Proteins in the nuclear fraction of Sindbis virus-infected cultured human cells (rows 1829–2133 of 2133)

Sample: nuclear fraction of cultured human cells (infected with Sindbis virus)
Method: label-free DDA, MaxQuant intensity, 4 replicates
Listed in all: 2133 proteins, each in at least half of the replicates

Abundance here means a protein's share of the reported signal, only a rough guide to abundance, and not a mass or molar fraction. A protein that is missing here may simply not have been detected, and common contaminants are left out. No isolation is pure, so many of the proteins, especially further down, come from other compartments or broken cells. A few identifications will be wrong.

NDUFV3 (NADH dehydrogenase [ubiquinone] flavoprotein 3, mitochondrial): 5.3 ppm; ERCC2 (General transcription and DNA repair factor IIH helicase subunit XPD): 5.2 ppm; CEP131 (Centrosomal protein of 131 kDa): 5.2 ppm; MRRF (Ribosome-recycling factor, mitochondrial): 5.2 ppm; NRDE2 (Nuclear exosome regulator NRDE2): 5.2 ppm; TMA7 (Translation machinery-associated protein 7): 5.2 ppm; ARGLU1 (Arginine and glutamate-rich protein 1): 5.1 ppm; CAMK2G (Calcium/calmodulin-dependent protein kinase type II subunit gamma): 5.1 ppm; THEM6 (Protein THEM6): 5.1 ppm; TRMT2A (tRNA (uracil-5-)-methyltransferase homolog A): 5.1 ppm; ANAPC10 (Anaphase-promoting complex subunit 10): 5.1 ppm; INTS2 (Integrator complex subunit 2): 5.1 ppm; DROSHA (Ribonuclease 3): 5.1 ppm; KIF2C (Kinesin-like protein KIF2C): 5.1 ppm; MRPS25 (Small ribosomal subunit protein mS25): 5.1 ppm; MRPL22 (Large ribosomal subunit protein uL22m): 5 ppm; NOM1 (Nucleolar MIF4G domain-containing protein 1): 5 ppm; GCLM (Glutamate--cysteine ligase regulatory subunit): 5 ppm; P4HA1 (Prolyl 4-hydroxylase subunit alpha-1): 5 ppm; MRPL40 (Large ribosomal subunit protein mL40): 5 ppm; AKAP1 (A-kinase anchor protein 1, mitochondrial): 5 ppm; TIA1 (Cytotoxic granule associated RNA binding protein TIA1): 4.9 ppm; TM9SF4 (Transmembrane 9 superfamily member 4): 4.9 ppm; PCGF1 (Polycomb group RING finger protein 1): 4.9 ppm; PPFIBP1 (Liprin-beta-1): 4.8 ppm; GINS4 (DNA replication complex GINS protein SLD5): 4.8 ppm; VPS36 (Vacuolar protein-sorting-associated protein 36): 4.8 ppm; GATA4 (Transcription factor GATA-4): 4.8 ppm; RPF1 (Ribosome production factor 1): 4.8 ppm; CSNK1D (Casein kinase I isoform delta): 4.8 ppm.
INTS11 (Integrator complex subunit 11): 4.7 ppm; LACTB (Serine beta-lactamase-like protein LACTB, mitochondrial): 4.7 ppm; DDX55 (ATP-dependent RNA helicase DDX55): 4.7 ppm; SAMD4B (Protein Smaug homolog 2): 4.7 ppm; UBQLN4 (Ubiquilin-4): 4.7 ppm; TARBP2 (RISC-loading complex subunit TARBP2): 4.7 ppm; TIMM8A (Mitochondrial import inner membrane translocase subunit Tim8 A): 4.7 ppm; HK2 (Hexokinase-2): 4.7 ppm; MICOS13 (MICOS complex subunit MIC13): 4.6 ppm; SRI (Sorcin): 4.6 ppm; CNOT7 (CCR4-NOT transcription complex subunit 7): 4.5 ppm; MRPL58 (Large ribosomal subunit protein mL62): 4.5 ppm; AIF1L (Allograft inflammatory factor 1-like): 4.5 ppm; DNAJC10 (DnaJ homolog subfamily C member 10): 4.5 ppm; PIP4K2C (Phosphatidylinositol 5-phosphate 4-kinase type-2 gamma): 4.5 ppm; CBFB (Core-binding factor subunit beta): 4.5 ppm; WASHC2A/WASHC2C (WASH complex subunit 2A): 4.5 ppm; HGH1 (Protein HGH1 homolog): 4.5 ppm; INO80 (Chromatin-remodeling ATPase INO80): 4.4 ppm; CHMP2A (Charged multivesicular body protein 2a): 4.4 ppm; TMEM109 (Voltage-gated monoatomic cation channel TMEM109): 4.4 ppm; BUD23 (18S rRNA (guanine-N(7))-methyltransferase): 4.4 ppm; STEEP1 (STING ER exit protein): 4.3 ppm; PANK4 (4'-phosphopantetheine phosphatase): 4.3 ppm; MTOR (Serine/threonine-protein kinase mTOR): 4.3 ppm; CTSA (Lysosomal protective protein): 4.3 ppm; PRKAR1A (cAMP-dependent protein kinase type I-alpha regulatory subunit): 4.3 ppm; ATP6V1D (V-type proton ATPase subunit D): 4.3 ppm; CUL5 (Cullin-5): 4.3 ppm; ACOT9 (Acyl-coenzyme A thioesterase 9, mitochondrial): 4.2 ppm.
AUP1 (Lipid droplet-regulating VLDL assembly factor AUP1): 4.2 ppm; GFM1 (Elongation factor G, mitochondrial): 4.1 ppm; LAMP2 (Lysosome-associated membrane glycoprotein 2): 4.1 ppm; POLR2G (DNA-directed RNA polymerase II subunit RPB7): 4.1 ppm; PFN2 (Profilin-2): 4.1 ppm; MRPL21 (Large ribosomal subunit protein bL21m): 4.1 ppm; MED14 (Mediator of RNA polymerase II transcription subunit 14): 4 ppm; ANAPC5 (Anaphase-promoting complex subunit 5): 4 ppm; NCKAP1 (Nck-associated protein 1): 4 ppm; LSM14B (Protein LSM14 homolog B): 3.9 ppm; VMA21 (Vacuolar ATPase assembly integral membrane protein VMA21): 3.9 ppm; WAC (WW domain-containing adapter protein with coiled-coil): 3.9 ppm; GNPAT (Dihydroxyacetone phosphate acyltransferase): 3.9 ppm; UQCC1 (Ubiquinol-cytochrome c reductase complex assembly factor 1): 3.9 ppm; ASF1A (Histone chaperone ASF1A): 3.9 ppm; SETD1A (Histone-lysine N-methyltransferase SETD1A): 3.9 ppm; MRPS35 (Small ribosomal subunit protein mS35): 3.9 ppm; NDUFA9 (NADH dehydrogenase [ubiquinone] 1 alpha subcomplex subunit 9, mitochondrial): 3.8 ppm; NME3 (Nucleoside diphosphate kinase 3): 3.8 ppm; MGST1 (Microsomal glutathione S-transferase 1): 3.8 ppm; MTX1 (Metaxin-1): 3.8 ppm; MARK3 (MAP/microtubule affinity-regulating kinase 3): 3.8 ppm; ATP5PF (ATP synthase peripheral stalk subunit F6, mitochondrial): 3.8 ppm; CACTIN (Splicing factor Cactin): 3.8 ppm; MRPL55 (Large ribosomal subunit protein mL55): 3.7 ppm; NCR3LG1 (Natural cytotoxicity triggering receptor 3 ligand 1): 3.7 ppm; DNAJB6 (DnaJ homolog subfamily B member 6): 3.7 ppm; CNP (2',3'-cyclic-nucleotide 3'-phosphodiesterase): 3.7 ppm; EIF2B2 (Translation initiation factor eIF2B subunit beta): 3.6 ppm; CHCHD4 (Mitochondrial intermembrane space import and assembly protein 40): 3.6 ppm.
NDUFV2 (NADH dehydrogenase [ubiquinone] flavoprotein 2, mitochondrial): 3.6 ppm; GLG1 (Golgi apparatus protein 1): 3.6 ppm; RSU1 (Ras suppressor protein 1): 3.6 ppm; GADD45GIP1 (Large ribosomal subunit protein mL64): 3.5 ppm; SLC4A1AP (Kanadaptin): 3.5 ppm; MAP7D1 (MAP7 domain-containing protein 1): 3.5 ppm; C5orf22 (UPF0489 protein C5orf22): 3.5 ppm; RBM33 (RNA-binding protein 33): 3.5 ppm; GNA13 (Guanine nucleotide-binding protein subunit alpha-13): 3.4 ppm; TXLNG (Gamma-taxilin): 3.4 ppm; GINS2 (DNA replication complex GINS protein PSF2): 3.4 ppm; GLB1 (Beta-galactosidase): 3.4 ppm; MRPL4 (Large ribosomal subunit protein uL4m): 3.4 ppm; POLR2C (DNA-directed RNA polymerase II subunit RPB3): 3.4 ppm; ATAD2 (ATPase family AAA domain-containing protein 2): 3.4 ppm; RTF1 (RNA polymerase-associated protein RTF1 homolog): 3.3 ppm; SCLY (Selenocysteine lyase): 3.3 ppm; SMAD2/SMAD3/SMAD9 (Mothers against decapentaplegic homolog 2): 3.3 ppm; NEDD4L/NEDD4 (E3 ubiquitin-protein ligase NEDD4-like): 3.3 ppm; NDUFS6 (NADH dehydrogenase [ubiquinone] iron-sulfur protein 6, mitochondrial): 3.3 ppm; MRPL44 (Large ribosomal subunit protein mL44): 3.3 ppm; CNOT2 (CCR4-NOT transcription complex subunit 2): 3.3 ppm; SETD7 (Histone-lysine N-methyltransferase SETD7): 3.2 ppm; INTS1 (Integrator complex subunit 1): 3.2 ppm; FRG1 (Protein FRG1): 3.2 ppm; STRN3 (Striatin-3): 3.2 ppm; LRRFIP2 (Leucine-rich repeat flightless-interacting protein 2): 3.2 ppm; RELA (Transcription factor p65): 3.2 ppm; TEFM (Transcription elongation factor, mitochondrial): 3.2 ppm; WDR26 (WD repeat-containing protein 26): 3.2 ppm.
MRPL38 (Large ribosomal subunit protein mL38): 3.2 ppm; PPP6R3 (Serine/threonine-protein phosphatase 6 regulatory subunit 3): 3.1 ppm; HSD17B11 (Estradiol 17-beta-dehydrogenase 11): 3.1 ppm; NDUFAF4 (NADH dehydrogenase [ubiquinone] 1 alpha subcomplex assembly factor 4): 3.1 ppm; BCOR (BCL-6 corepressor): 3.1 ppm; NEB (Nebulin): 3.1 ppm; SETD2 (Histone-lysine N-methyltransferase SETD2): 3.1 ppm; INTS5 (Integrator complex subunit 5): 3 ppm; UQCRQ (Cytochrome b-c1 complex subunit 8): 3 ppm; ZMYND11 (Zinc finger MYND domain-containing protein 11): 3 ppm; NDUFB11 (NADH dehydrogenase [ubiquinone] 1 beta subcomplex subunit 11, mitochondrial): 3 ppm; PSME3IP1 (PSME3-interacting protein): 3 ppm; EML4 (Echinoderm microtubule-associated protein-like 4): 3 ppm; TMEM11 (Transmembrane protein 11, mitochondrial): 3 ppm; CDCA7L (Cell division cycle-associated 7-like protein): 3 ppm; PURB (Transcriptional regulator protein Pur-beta): 3 ppm; INTS13 (Integrator complex subunit 13): 3 ppm; RNASEH2B (Ribonuclease H2 subunit B): 3 ppm; NDUFA10 (NADH dehydrogenase [ubiquinone] 1 alpha subcomplex subunit 10, mitochondrial): 3 ppm; ATP6V1F (V-type proton ATPase subunit F): 2.9 ppm; PDIA5 (Protein disulfide-isomerase A5): 2.9 ppm; MED4 (Mediator of RNA polymerase II transcription subunit 4): 2.8 ppm; RAD51C (DNA repair protein RAD51 homolog 3): 2.8 ppm; TP53BP2 (Apoptosis-stimulating of p53 protein 2): 2.8 ppm; AP3S1 (AP-3 complex subunit sigma-1): 2.8 ppm; TM9SF2 (Transmembrane 9 superfamily member 2): 2.7 ppm; NDUFB4 (NADH dehydrogenase [ubiquinone] 1 beta subcomplex subunit 4): 2.7 ppm; EIF4ENIF1 (Eukaryotic translation initiation factor 4E transporter): 2.7 ppm; NDUFA4 (Cytochrome c oxidase subunit NDUFA4): 2.7 ppm; COMMD8 (COMM domain-containing protein 8): 2.7 ppm.
CHMP1A (Charged multivesicular body protein 1a): 2.7 ppm; ARPC1B (Actin-related protein 2/3 complex subunit 1B): 2.7 ppm; NOP9 (Nucleolar protein 9): 2.7 ppm; OXA1L (Mitochondrial inner membrane protein OXA1L): 2.7 ppm; MRPL16 (Large ribosomal subunit protein uL16m): 2.6 ppm; RAD18 (E3 ubiquitin-protein ligase RAD18): 2.6 ppm; EMC3 (ER membrane protein complex subunit 3): 2.6 ppm; MTCH1 (Mitochondrial carrier homolog 1): 2.6 ppm; BAX (Apoptosis regulator BAX): 2.6 ppm; MRPL17 (Large ribosomal subunit protein bL17m): 2.6 ppm; NDUFS8 (NADH dehydrogenase [ubiquinone] iron-sulfur protein 8, mitochondrial): 2.6 ppm; CD9 (CD9 antigen): 2.6 ppm; INF2 (Inverted formin-2): 2.6 ppm; ARL6IP4 (ADP-ribosylation factor-like protein 6-interacting protein 4): 2.6 ppm; NDUFB3 (NADH dehydrogenase [ubiquinone] 1 beta subcomplex subunit 3): 2.6 ppm; INTS10 (Integrator complex subunit 10): 2.6 ppm; EIF2B5 (Translation initiation factor eIF2B subunit epsilon): 2.5 ppm; GPALPP1 (GPALPP motifs-containing protein 1): 2.5 ppm; GOLGA3 (Golgin subfamily A member 3): 2.5 ppm; MRPS10 (Small ribosomal subunit protein uS10m): 2.5 ppm; NDUFB5 (NADH dehydrogenase [ubiquinone] 1 beta subcomplex subunit 5, mitochondrial): 2.5 ppm; POLR2D (DNA-directed RNA polymerase II subunit RPB4): 2.5 ppm; CLTB (Clathrin light chain B): 2.5 ppm; MED20 (Mediator of RNA polymerase II transcription subunit 20): 2.5 ppm; SPTLC1 (Serine palmitoyltransferase 1): 2.5 ppm; TOR1A (Torsin-1A): 2.4 ppm; TBC1D10B (TBC1 domain family member 10B): 2.4 ppm; NDUFB8 (NADH dehydrogenase [ubiquinone] 1 beta subcomplex subunit 8, mitochondrial): 2.4 ppm; RIOK1 (Serine/threonine-protein kinase RIO1): 2.4 ppm; RPP38 (Ribonuclease P protein subunit p38): 2.3 ppm.
KIF20A (Kinesin-like protein KIF20A): 2.3 ppm; CCDC59 (Thyroid transcription factor 1-associated protein 26): 2.3 ppm; MPP1 (55 kDa erythrocyte membrane protein): 2.3 ppm; RAB13 (Ras-related protein Rab-13): 2.2 ppm; MRPS15 (Small ribosomal subunit protein uS15m): 2.2 ppm; HIGD1A/HIGD1C (HIG1 domain family member 1A, mitochondrial): 2.2 ppm; PPP4R2 (Serine/threonine-protein phosphatase 4 regulatory subunit 2): 2.2 ppm; MRPL43 (Large ribosomal subunit protein mL43): 2.2 ppm; STX12 (Syntaxin-12): 2.2 ppm; GSN (Gelsolin): 2.2 ppm; NFXL1 (NF-X1-type zinc finger protein NFXL1): 2.2 ppm; GINS1 (DNA replication complex GINS protein PSF1): 2.2 ppm; NAPG (Gamma-soluble NSF attachment protein): 2.1 ppm; PPP1R7 (Protein phosphatase 1 regulatory subunit 7): 2.1 ppm; DNMT3B (DNA (cytosine-5)-methyltransferase 3B): 2.1 ppm; HTT (Huntingtin): 2.1 ppm; UBN2 (Ubinuclein-2): 2.1 ppm; CLK3 (Dual specificity protein kinase CLK3): 2.1 ppm; LSG1 (Large subunit GTPase 1 homolog): 2.1 ppm; INTS14 (Integrator complex subunit 14): 2 ppm; RLIG1 (RNA ligase 1): 2 ppm; SYNGR2 (Synaptogyrin-2): 2 ppm; ITCH (E3 ubiquitin-protein ligase Itchy homolog): 2 ppm; LACTB2 (Endoribonuclease LACTB2): 2 ppm; ERBIN (Erbin): 2 ppm; LYPLA2 (Acyl-protein thioesterase 2): 2 ppm; CRLF3 (Cytokine receptor-like factor 3): 2 ppm; RRP36 (Ribosomal RNA processing protein 36 homolog): 2 ppm; MAP1S (Microtubule-associated protein 1S): 2 ppm; WRAP53 (Telomerase Cajal body protein 1): 2 ppm.
PLOD3 (Multifunctional procollagen lysine hydroxylase and glycosyltransferase LH3): 1.9 ppm; PCF11 (Pre-mRNA cleavage complex 2 protein Pcf11): 1.9 ppm; COA7 (Cytochrome c oxidase assembly factor 7): 1.9 ppm; KIFC1 (Kinesin-like protein KIFC1): 1.9 ppm; LSM1 (U6 snRNA-associated Sm-like protein LSm1): 1.9 ppm; PPP6C (Serine/threonine-protein phosphatase 6 catalytic subunit): 1.9 ppm; GTF2H4 (General transcription factor IIH subunit 4): 1.9 ppm; TTC7B (Tetratricopeptide repeat protein 7B): 1.8 ppm; MRPL18 (Large ribosomal subunit protein uL18m): 1.8 ppm; TLK2 (Serine/threonine-protein kinase tousled-like 2): 1.8 ppm; NECAP2 (Adaptin ear-binding coat-associated protein 2): 1.8 ppm; NFU1 (NFU1 iron-sulfur cluster scaffold homolog, mitochondrial): 1.8 ppm; CMBL (Carboxymethylenebutenolidase homolog): 1.7 ppm; INTS6 (Integrator complex subunit 6): 1.7 ppm; REEP5 (Receptor expression-enhancing protein 5): 1.7 ppm; PPP2R5E (Serine/threonine-protein phosphatase 2A 56 kDa regulatory subunit epsilon isoform): 1.7 ppm; NDUFV1 (NADH dehydrogenase [ubiquinone] flavoprotein 1, mitochondrial): 1.6 ppm; UBE2E1/UBE2E2/UBE2E3 (Ubiquitin-conjugating enzyme E2 E1): 1.6 ppm; NDUFB1 (NADH dehydrogenase [ubiquinone] 1 beta subcomplex subunit 1): 1.6 ppm; SETD3 (Actin-histidine N-methyltransferase): 1.6 ppm; DAXX (Death domain-associated protein 6): 1.6 ppm; TIMM17B (Mitochondrial import inner membrane translocase subunit Tim17-B): 1.6 ppm; MRPL9 (Large ribosomal subunit protein bL9m): 1.6 ppm; MAD2L1 (Mitotic spindle assembly checkpoint protein MAD2A): 1.6 ppm; SHPRH (E3 ubiquitin-protein ligase SHPRH): 1.5 ppm; IKBIP (Inhibitor of nuclear factor kappa-B kinase-interacting protein): 1.5 ppm; EIF4E2 (Eukaryotic translation initiation factor 4E type 2): 1.5 ppm; IBA57 (Iron-sulfur cluster assembly factor IBA57, mitochondrial): 1.5 ppm; WDHD1 (WD repeat and HMG-box DNA-binding protein 1): 1.5 ppm; BRCC3 (Lys-63-specific deubiquitinase BRCC36): 1.5 ppm.
SSU72 (RNA polymerase II subunit A C-terminal domain phosphatase SSU72): 1.5 ppm; NT5DC2 (5'-nucleotidase domain-containing protein 2): 1.5 ppm; PTDSS1 (Phosphatidylserine synthase 1): 1.4 ppm; KNTC1 (Kinetochore-associated protein 1): 1.3 ppm; DIP2B (Disco-interacting protein 2 homolog B): 1.3 ppm; CHMP7 (Charged multivesicular body protein 7): 1.3 ppm; USP15 (Ubiquitin carboxyl-terminal hydrolase 15): 1.3 ppm; MRPL47 (Large ribosomal subunit protein uL29m): 1.3 ppm; SLC25A10 (Mitochondrial dicarboxylate carrier): 1.3 ppm; KIAA2013 (Uncharacterized protein KIAA2013): 1.3 ppm; ABT1 (Activator of basal transcription 1): 1.3 ppm; CYFIP2 (Cytoplasmic FMR1-interacting protein 2): 1.3 ppm; GUK1 (Guanylate kinase): 1.3 ppm; FBXO28 (F-box only protein 28): 1.2 ppm; NSD1 (Histone-lysine N-methyltransferase, H3 lysine-36 specific): 1.2 ppm; BTBD2/BTBD1 (BTB/POZ domain-containing protein 2): 1.2 ppm; IFT27 (Intraflagellar transport protein 27 homolog): 1.2 ppm; LANCL2 (LanC-like protein 2): 1.2 ppm; HOXC13 (Homeobox protein Hox-C13): 1.2 ppm; RNF214 (RING finger protein 214): 1.1 ppm; MRPL14 (Large ribosomal subunit protein uL14m): 1.1 ppm; INTS3 (Integrator complex subunit 3): 1.1 ppm; MAPRE2 (Microtubule-associated protein RP/EB family member 2): 1 ppm; PDLIM7 (PDZ and LIM domain protein 7): 1 ppm; ABCC4 (ATP-binding cassette sub-family C member 4): 1 ppm; CHMP4A (Charged multivesicular body protein 4a): 1 ppm; TACC1 (Transforming acidic coiled-coil-containing protein 1): 1 ppm; NUSAP1 (Nucleolar and spindle-associated protein 1): 1 ppm; EPHA2 (Ephrin type-A receptor 2): 1 ppm; APOO (MICOS complex subunit MIC26): 1 ppm.
MTMR2 (Phosphatidylinositol-3,5-bisphosphate 3-phosphatase MTMR2): 1 ppm; NCAPG2 (Condensin-2 complex subunit G2): 0.99 ppm; ERGIC1 (Endoplasmic reticulum-Golgi intermediate compartment protein 1): 0.97 ppm; C9orf78 (Splicing factor C9orf78): 0.97 ppm; SURF2 (Surfeit locus protein 2): 0.93 ppm; MRPL41 (Large ribosomal subunit protein mL41): 0.88 ppm; PTPN13 (Tyrosine-protein phosphatase non-receptor type 13): 0.87 ppm; PLGRKT (Plasminogen receptor (KT)): 0.85 ppm; TMEM14C (Transmembrane protein 14C): 0.84 ppm; POLR3F (DNA-directed RNA polymerase III subunit RPC6): 0.84 ppm; CCDC97 (Coiled-coil domain-containing protein 97): 0.83 ppm; MINPP1 (Multiple inositol polyphosphate phosphatase 1): 0.8 ppm; ASRGL1 (Isoaspartyl peptidase/L-asparaginase): 0.78 ppm; NUBP2 (Cytosolic Fe-S cluster assembly factor NUBP2): 0.77 ppm; KIF3A (Kinesin-like protein KIF3A): 0.77 ppm; LRRC57 (Leucine-rich repeat-containing protein 57): 0.77 ppm; MIEN1 (Migration and invasion enhancer 1): 0.74 ppm; ISG20L2 (Interferon-stimulated 20 kDa exonuclease-like 2): 0.7 ppm; TTC19 (Tetratricopeptide repeat protein 19, mitochondrial): 0.67 ppm; SLC30A7 (Zinc transporter 7): 0.66 ppm; GABPB1 (GA-binding protein subunit beta-1): 0.65 ppm; ICMT (Protein-S-isoprenylcysteine O-methyltransferase): 0.65 ppm; PPFIA1 (Liprin-alpha-1): 0.65 ppm; MED23 (Mediator of RNA polymerase II transcription subunit 23): 0.64 ppm; STXBP2 (Syntaxin-binding protein 2): 0.63 ppm; NDUFA2 (NADH dehydrogenase [ubiquinone] 1 alpha subcomplex subunit 2): 0.61 ppm; WRAP73 (WD repeat-containing protein WRAP73): 0.61 ppm; ZGPAT (Zinc finger CCCH-type with G patch domain-containing protein): 0.56 ppm; MED12/MED12L (Mediator of RNA polymerase II transcription subunit 12): 0.51 ppm; TNRC6B (Trinucleotide repeat-containing gene 6B protein): 0.48 ppm.
MOCS3 (Adenylyltransferase and sulfurtransferase MOCS3): 0.44 ppm; GCA (Grancalcin): 0.33 ppm; AURKA (Aurora kinase A): 0.3 ppm; NECTIN2 (Nectin-2): 0.29 ppm; MZT2B/MZT2A (Mitotic-spindle organizing protein 2B): 0.23 ppm.